## Total liver proteome of C57BL/6J male mice pooled across CCl4 and DDC fibrosis time courses [1-214 of 2362]

Small pieces of the left lateral liver lobe from adult male mice were homogenized and analysed whole, without fractionation. The mice were untreated controls or had liver injury from repeated carbon tetrachloride (CCl4) injections, a hepatotoxin that damages hepatocytes around the central vein, or from a diet containing DDC, which blocks bile flow and causes cholestatic injury around the portal tracts. Samples were taken while fibrosis developed and during recovery after the injury stopped. This page combines all of these conditions into one picture of liver tissue.

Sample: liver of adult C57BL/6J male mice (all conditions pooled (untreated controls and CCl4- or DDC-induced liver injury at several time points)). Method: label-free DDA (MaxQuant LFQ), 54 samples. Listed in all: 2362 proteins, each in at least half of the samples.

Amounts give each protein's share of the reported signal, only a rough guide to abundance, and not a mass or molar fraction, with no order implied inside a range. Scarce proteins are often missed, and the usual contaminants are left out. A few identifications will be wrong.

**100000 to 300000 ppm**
Carbamoyl-phosphate synthase [ammonia], mitochondrial (Cps1)

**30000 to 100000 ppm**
Argininosuccinate synthase (Ass1)

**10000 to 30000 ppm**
Actin, cytoplasmic 1 (Actb)
Alcohol dehydrogenase 1 (Adh1)
Cytosolic 10-formyltetrahydrofolate dehydrogenase (Aldh1l1)
Aldehyde dehydrogenase, mitochondrial (Aldh2)
ATP synthase F(1) complex subunit alpha, mitochondrial (Atp5f1a)
ATP synthase F(1) complex catalytic subunit beta, mitochondrial (Atp5f1b)
Betaine--homocysteine S-methyltransferase 1 (Bhmt)
Glyceraldehyde-3-phosphate dehydrogenase (Gapdh)
Glutathione S-transferase Mu 1 (Gstm1)

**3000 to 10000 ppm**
3-ketoacyl-CoA thiolase, mitochondrial (Acaa2)
Peroxisomal acyl-coenzyme A oxidase 1 (Acox1)
Adenosylhomocysteinase (Ahcy)
Estradiol 17 beta-dehydrogenase 5 (Akr1c6)
Albumin (Alb)
Aldehyde dehydrogenase 1A1 (Aldh1a1)
Fructose-bisphosphate aldolase B (Aldob)
Arginase-1 (Arg1)
Argininosuccinate lyase (Asl)
Carbonic anhydrase 3 (Ca3)
Catalase (Cat)
Dimethylglycine dehydrogenase, mitochondrial (Dmgdh)
Elongation factor 1-alpha 1 (Eef1a1)
Elongation factor 2 (Eef2)
Peroxisomal bifunctional enzyme (Ehhadh)
Alpha-enolase (Eno1)
Bifunctional epoxide hydrolase 2 (Ephx2)
Fatty acid-binding protein, liver (Fabp1)
Fumarylacetoacetase (Fah)
Fatty acid synthase (Fasn)
Fructose-1,6-bisphosphatase 1 (Fbp1)
Glutamate dehydrogenase 1, mitochondrial (Glud1)
Glycine N-methyltransferase (Gnmt)
Aspartate aminotransferase, mitochondrial (Got2)
Glutathione S-transferase A3 (Gsta3)
Glutathione S-transferase Mu 3 (Gstm3)
Glutathione S-transferase P 1 (Gstp1)
Histone H4 (H4c1)
Trifunctional enzyme subunit alpha, mitochondrial (Hadha)
Histone H2B type 1-P (Hist1h2bp/H2bc3/H2bc7/…)
Hydroxymethylglutaryl-CoA synthase, mitochondrial (Hmgcs2)
4-hydroxyphenylpyruvate dioxygenase (Hpd)
Heat shock protein HSP 90-beta (Hsp90ab1)
Endoplasmin (Hsp90b1)
Endoplasmic reticulum chaperone BiP (Hspa5)
Heat shock cognate 71 kDa protein (Hspa8)
Keratin, type I cytoskeletal 18 (Krt18)
Keratin, type II cytoskeletal 8 (Krt8)
L-lactate dehydrogenase A chain (Ldha)
S-adenosylmethionine synthase isoform type-1 (Mat1a)
Ornithine transcarbamylase, mitochondrial (Otc)
Protein disulfide-isomerase (P4hb)
Pyruvate carboxylase, mitochondrial (Pc)
Peroxiredoxin-1 (Prdx1)
Glycogen phosphorylase, liver form (Pygl)
Regucalcin (Rgn)
Sarcosine dehydrogenase, mitochondrial (Sardh)
Selenium-binding protein 2 (Selenbp2)
ADP/ATP translocase 2 (Slc25a5)
Sorbitol dehydrogenase (Sord)
Uricase (Uox)

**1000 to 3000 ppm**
Arylacetamide deacetylase (Aadac)
Alpha-aminoadipic semialdehyde synthase, mitochondrial (Aass)
4-aminobutyrate aminotransferase, mitochondrial (Abat)
ATP-binding cassette sub-family D member 3 (Abcd3)
3-ketoacyl-CoA thiolase B, peroxisomal (Acaa1b)
Long-chain specific acyl-CoA dehydrogenase, mitochondrial (Acadl)
Short-chain specific acyl-CoA dehydrogenase, mitochondrial (Acads)
Very long-chain specific acyl-CoA dehydrogenase, mitochondrial (Acadvl)
Acetyl-CoA acetyltransferase, mitochondrial (Acat1)
ATP-citrate synthase (Acly)
Cytoplasmic aconitate hydratase (Aco1)
Aconitate hydratase, mitochondrial (Aco2)
Medium-chain acyl-CoA ligase ACSF2, mitochondrial (Acsf2)
Long-chain-fatty-acid--CoA ligase 1 (Acsl1)
Acyl-coenzyme A synthetase ACSM1, mitochondrial (Acsm1)
Actin, alpha cardiac muscle 1 (Actc1)
Alcohol dehydrogenase class-3 (Adh5)
Adenosine kinase (Adk)
Aldehyde dehydrogenase X, mitochondrial (Aldh1b1)
Delta-1-pyrroline-5-carboxylate dehydrogenase, mitochondrial (Aldh4a1)
Methylmalonate-semialdehyde/malonate-semialdehyde dehydrogenase [acylating], mitochondrial (Aldh6a1)
Alpha-aminoadipic semialdehyde dehydrogenase (Aldh7a1)
2-aminomuconic semialdehyde dehydrogenase (Aldh8a1)
4-trimethylaminobutyraldehyde dehydrogenase (Aldh9a1)
Annexin A5 (Anxa5)
Aldehyde oxidase 3 (Aox3)
D-beta-hydroxybutyrate dehydrogenase, mitochondrial (Bdh1)
Complement C3 (C3)
Calreticulin (Calr)
Carboxylesterase 1D (Ces1d)
Carboxylesterase 1F (Ces1f)
Carboxylesterase 3A (Ces3a)
Clathrin heavy chain 1 (Cltc)
Catechol O-methyltransferase (Comt)
Cystathionine gamma-lyase (Cth)
NADH-cytochrome b5 reductase 3 (Cyb5r3)
Cytochrome P450 2D10 (Cyp2d10)
Cytochrome P450 2D26 (Cyp2d26)
Cytochrome P450 2F2 (Cyp2f2)
Cytochrome P450 3A11 (Cyp3a11)
Eukaryotic initiation factor 4A-I (Eif4a1)
Epoxide hydrolase 1 (Ephx1)
S-formylglutathione hydrolase (Esd)
Electron transfer flavoprotein subunit alpha, mitochondrial (Etfa)
Fumarate hydratase, mitochondrial (Fh)
Flavin-containing monooxygenase 5 (Fmo5)
Fibronectin (Fn1)
Formimidoyltransferase-cyclodeaminase (Ftcd)
Glutaryl-CoA dehydrogenase, mitochondrial (Gcdh)
Rab GDP dissociation inhibitor beta (Gdi2)
Aspartate aminotransferase, cytoplasmic (Got1)
Glycerol-3-phosphate dehydrogenase [NAD(+)], cytoplasmic (Gpd1)
Glutathione peroxidase 1 (Gpx1)
Maleylacetoacetate isomerase (Gstz1)
Histone H3.2 (H3c2)
3-hydroxyanthranilate 3,4-dioxygenase (Haao)
2-hydroxyacyl-CoA lyase 1 (Hacl1)
Hydroxyacyl-coenzyme A dehydrogenase, mitochondrial (Hadh)
Trifunctional enzyme subunit beta, mitochondrial (Hadhb)
Histidine ammonia-lyase (Hal)
Homogentisate 1,2-dioxygenase (Hgd)
Histone H2A type 1-P (Hist1h2ap/Hist1h2ao/Hist1h2an/…)
Peroxisomal multifunctional enzyme type 2 (Hsd17b4)
Stress-70 protein, mitochondrial (Hspa9)
60 kDa heat shock protein, mitochondrial (Hspd1)
Isocitrate dehydrogenase [NADP] cytoplasmic (Idh1)
Indolethylamine N-methyltransferase (Inmt)
Cytosol aminopeptidase (Lap3)
Malate dehydrogenase, cytoplasmic (Mdh1)
Malate dehydrogenase, mitochondrial (Mdh2)
Microsomal glutathione S-transferase 1 (Mgst1)
Cytochrome c oxidase subunit 2 (Mtco2)
C-1-tetrahydrofolate synthase, cytoplasmic (Mthfd1)
Microsomal triglyceride transfer protein large subunit (Mttp)
Myosin-9 (Myh9)
Ornithine aminotransferase, mitochondrial (Oat)
Phenylalanine-4-hydroxylase (Pah)
Protein disulfide-isomerase A3 (Pdia3)
Phosphoglycerate kinase 1 (Pgk1)
Phosphoglucomutase-1 (Pgm1)
Prohibitin-2 (Phb2)
Pyruvate kinase PKLR (Pklr)
NADPH--cytochrome P450 reductase (Por)
Peptidyl-prolyl cis-trans isomerase A (Ppia)
Peroxiredoxin-6 (Prdx6)
Small ribosomal subunit protein RACK1 (Rack1)
Retinol dehydrogenase 7 (Rdh7)
2-iminobutanoate/2-iminopropanoate deaminase (Rida)
Large ribosomal subunit protein uL4 (Rpl4)
Dolichyl-diphosphooligosaccharide--protein glycosyltransferase subunit 1 (Rpn1)
Dolichyl-diphosphooligosaccharide--protein glycosyltransferase subunit 2 (Rpn2)
Ubiquitin-ribosomal protein eS31 fusion protein (Rps27a)
Small ribosomal subunit protein uS3 (Rps3)
Sterol carrier protein 2 (Scp2)
Succinate dehydrogenase [ubiquinone] flavoprotein subunit, mitochondrial (Sdha)
L-serine dehydratase/L-threonine deaminase (Sds)
SEC14-like protein 2 (Sec14l2)
Serine hydroxymethyltransferase, mitochondrial (Shmt2)
Electrogenic aspartate/glutamate antiporter SLC25A13, mitochondrial (Slc25a13)
Long-chain fatty acid transport protein 2 (Slc27a2)
Long-chain fatty acid transport protein 5 (Slc27a5)
Staphylococcal nuclease domain-containing protein 1 (Snd1)
Serotransferrin (Tf)
Protein-glutamine gamma-glutamyltransferase 2 (Tgm2)
Triokinase/FMN cyclase (Tkfc)
Transketolase (Tkt)
Thiosulfate sulfurtransferase (Tst)
Tubulin alpha-1C chain (Tuba1c)
Tubulin beta-4B chain (Tubb4b)
UDP-glucose 6-dehydrogenase (Ugdh)
UTP--glucose-1-phosphate uridylyltransferase (Ugp2)
UDP-glucuronosyltransferase 1A1 (Ugt1a1)
UDP-glucuronosyltransferase 2B17 (Ugt2b17)
Cytochrome b-c1 complex subunit 1, mitochondrial (Uqcrc1)
Cytochrome b-c1 complex subunit 2, mitochondrial (Uqcrc2)
Urocanate hydratase (Uroc1)
Transitional endoplasmic reticulum ATPase (Vcp)
Non-selective voltage-gated ion channel VDAC1 (Vdac1)
Vimentin (Vim)

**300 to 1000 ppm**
Medium-chain specific acyl-CoA dehydrogenase, mitochondrial (Acadm)
Long-chain-fatty-acid--CoA ligase 5 (Acsl5)
Alpha-actinin-4 (Actn4)
Alanine--glyoxylate aminotransferase (Agxt)
Apoptosis-inducing factor 1, mitochondrial (Aifm1)
Aldo-keto reductase family 1 member A1 (Akr1a1)
Aldehyde dehydrogenase, cytosolic 1 (Aldh1a7)
Annexin A6 (Anxa6)
Sodium/potassium-transporting ATPase subunit alpha-1 (Atp1a1)
Pyrethroid hydrolase Ces2a (Ces2a)
Cytochrome c oxidase subunit 4 isoform 1, mitochondrial (Cox4i1)
Cytochrome P450 2A12 (Cyp2a12)
Cytochrome P450 2C29 (Cyp2c29)
D-dopachrome decarboxylase (Ddt)
Elongation factor 1-gamma (Eef1g)
Ferritin light chain 1 (Ftl1)
Alanine aminotransferase 1 (Gpt)
Histone H1.2 (H1-2)
3-hydroxyacyl-CoA dehydrogenase type-2 (Hsd17b10)
17-beta-hydroxysteroid dehydrogenase 13 (Hsd17b13)
Isocitrate dehydrogenase [NADP], mitochondrial (Idh2)
Amine oxidase [flavin-containing] B (Maob)
NADP-dependent malic enzyme (Me1)
Phosphoenolpyruvate carboxykinase, cytosolic [GTP] (Pck1)
Prohibitin 1 (Phb1)
Large ribosomal subunit protein uL30 (Rpl7)
Large ribosomal subunit protein eL8 (Rpl7a)
Large ribosomal subunit protein uL10 (Rplp0)
Small ribosomal subunit protein eS4 (Rps4x)
Small ribosomal subunit protein eS8 (Rps8)
Solute carrier family 25 member 3 (Slc25a3)
Thiol S-methyltransferase TMT1B (Tmt1b)
Triosephosphate isomerase (Tpi1)

The most abundant proteins are hepatocyte enzymes, led by the urea cycle (Cps1, Ass1, Arg1, Otc, Asl) and methyl-group and one-carbon metabolism (Bhmt, Gnmt, Ahcy, Aldh1l1). The hepatocyte keratins Krt8 and Krt18 also rank high. Values are each protein's share of the total measured intensity, not absolute amounts. Because injured and recovering livers are pooled with controls, these shares reflect a mix of healthy, fibrotic and cholestatic tissue and are not those of a normal liver.